NAE 18:2

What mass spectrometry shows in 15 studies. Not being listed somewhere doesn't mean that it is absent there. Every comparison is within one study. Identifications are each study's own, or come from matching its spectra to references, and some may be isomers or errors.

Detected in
- blood plasma (Homo sapiens)	3 studies
- whole animal (Caenorhabditis elegans)	1 study
- amniotic fluid (Homo sapiens)	1 study
- bronchoalveolar lavage fluid (Macaca mulatta)	1 study
- blood plasma (Macaca mulatta)	1 study
- left lung (Macaca mulatta)	1 study
- right lung (Macaca mulatta)	1 study
- trachea (Macaca mulatta)	1 study
- feces (Mus musculus)	1 study
- white adipose tissue (Mus musculus)	1 study
- adipose tissue (Mus musculus)	1 study
- small intestine contents (Mus musculus)	1 study
- blood plasma (Mus musculus)	1 study
- lung (Mus musculus)	1 study
- blood serum (Mus musculus)	1 study
- liver (Mus musculus)	1 study
- brain (Mus musculus)	1 study
- blood plasma (Ovis aries)	1 study
- adipose tissue (Ovis aries)	1 study
- pulmonary artery (Ovis aries)	1 study
- hypothalamus (Rattus norvegicus)	1 study

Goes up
- NAFLD vs healthy control, in blood plasma of adult humans: 1.9× (n=18)
- fasting for 4 hours vs fed ad libitum, in whole Caenorhabditis elegans worms: 2.9× (n=3)

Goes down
- chronic hypoxia vs normoxia, in adipose tissue of 2-week-old newborn lambs: 6.2× (n=5)
- chronic hypoxia vs normoxia, in carotid artery of fetal sheep: 2.3× (n=5)